**Arabidopsis thaliana ARP1 (Large ribosomal subunit protein uL3z)**

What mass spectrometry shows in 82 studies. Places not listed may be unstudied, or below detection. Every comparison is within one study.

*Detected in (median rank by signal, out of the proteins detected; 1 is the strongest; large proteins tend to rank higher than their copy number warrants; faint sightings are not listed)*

  embryo	no. 5 of 1900 (1 study)
  mature pollen	no. 19 of 3700 (1 study)
  cell suspension culture	no. 38 of 4800 (1 study)
  whole plant	no. 69 of 4600 (5 studies, 29 to 440)
  root	no. 110 of 5700 (6 studies, 27 to 680)
  seedling	no. 150 of 3800 (19 studies, middle half 89 to 210)
  cultured cells	no. 160 of 3500 (3 studies, 49 to 180)
  rosette	no. 140 of 2500 (5 studies, 100 to 350)
  seed	no. 220 of 4600 (2 studies, 210 to 230)
  seedling (Arabidopsis thaliana with Actinacidiphila cocklensis)	no. 170 of 2400 (1 study)
  seedling (Arabidopsis thaliana with Actinacidiphila bryophytorum)	no. 190 of 2400 (1 study)
  leaf	no. 210 of 2300 (16 studies, middle half 140 to 440)
  leaf trichomes	no. 140 of 940 (1 study)
  shoot	no. 320 of 4400 (5 studies, 70 to 1400)
  leaf epidermis (Arabidopsis thaliana with Fusarium graminearum)	no. 310 of 3600 (1 study)
  dry seed	no. 280 of 2800 (1 study)
  leaf epidermis	no. 540 of 3700 (1 study)

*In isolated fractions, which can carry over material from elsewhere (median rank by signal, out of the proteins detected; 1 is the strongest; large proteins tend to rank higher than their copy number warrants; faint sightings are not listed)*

  seed, monosomes	no. 5 of 6300 (1 study)
  inflorescence, nuclei-enriched extract	no. 17 of 3200 (1 study)
  root, plasma membrane	no. 27 of 4800 (1 study)
  leaf, cell wall	no. 24 of 2300 (1 study)
  cultured cells, clathrin-coated vesicles	no. 30 of 3400 (1 study)
  cotyledon, soluble fraction	no. 31 of 1800 (1 study)
  seed, polysomes	no. 57 of 5300 (1 study)
  cell suspension culture, soluble fraction	no. 75 of 6000 (1 study)
  leaf, membranes	no. 54 of 2000 (2 studies, 26 to 82)
  leaf, Golgi apparatus	no. 48 of 730 (1 study)
  leaf nuclei, nuclear extract	no. 160 of 1600 (1 study)
  leaf, ammonium sulfate fraction	no. 170 of 1300 (1 study)
  chloroplasts	no. 300 of 3700 (1 study)
  pollen, mitochondria	no. 170 of 880 (1 study)
  shoot, thylakoids	no. 510 of 2600 (1 study)
  leaf, thylakoid membranes	no. 480 of 2000 (1 study)
  hypocotyl, cytosol	no. 860 of 2900 (1 study)

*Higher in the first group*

  seeds of Arabidopsis thaliana Col-0 | 26 h vs 6 h after imbibition | 2.3-fold (n=3)
  shoots of Arabidopsis thaliana seedlings | 48 h phosphate resupply vs continued phosphate starvation | 1.9-fold (n=4)

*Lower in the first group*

  rosette leaves of hydroponically grown Arabidopsis thaliana Col-0 plants | simultaneous copper and iron deficiency vs control | 2.2-fold (n=4)
  seeds of Arabidopsis thaliana Col-0 | 72 h vs 48 h after imbibition | 1.5-fold (n=3)
  seedlings of Arabidopsis thaliana Col-0 | 150 mM NaCl for 2 days vs untreated, in Col-0 | 1.6-fold (n=3)

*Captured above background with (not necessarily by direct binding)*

  anti-GFP pull-downs from nuclear extracts of induced inflorescences of Arabidopsis thaliana pSPL:SPL-GFP pAP1:AP1-GR ap1 cal plants at 9 days after induction vs nuclear extracts of induced inflorescences of Arabidopsis thaliana pSPL:SPL-GFP pAP1:AP1-GR ap1 cal plants at 9 days after induction | SPL-GFP anti-GFP pull-down vs input | 3.7-fold (n=4)
  oligo(dT) RNA interactome capture pull-downs from leaves of mature Arabidopsis thaliana Col-0 plants | UV crosslinked vs non-crosslinked oligo(dT) capture | 2.2-fold (n=4)
  immunoprecipitates from mitochondria-enriched fractions of Arabidopsis thaliana seedlings | RPL18 pull-down vs Col-0 control | 22-fold (n=2)
  anti-GFP pull-downs from 5-day-old Arabidopsis thaliana seedlings | TML-GFP pull-down vs Col-0 control pull-down | 3-fold (n=3)
  anti-GFP pull-downs from 5-day-old Arabidopsis thaliana seedlings | TML-AP-2μ-linker-GFP pull-down vs Col-0 control pull-down | 2.5-fold (n=3)
  streptavidin pull-downs of biotinylated proteins from Arabidopsis thaliana seedlings expressing TurboID | ERC1-TurboID pull-down vs TurboID alone | 2.2-fold (n=3)
  m7GTP cap pull-downs from whole eif4e1 knockout Arabidopsis thaliana plants vs blank agarose bead pull-downs from whole eif4e1 knockout Arabidopsis thaliana plants | m7GTP cap pull-down vs blank agarose bead control, mock-inoculated | quantified only in KO mock cap (n=2)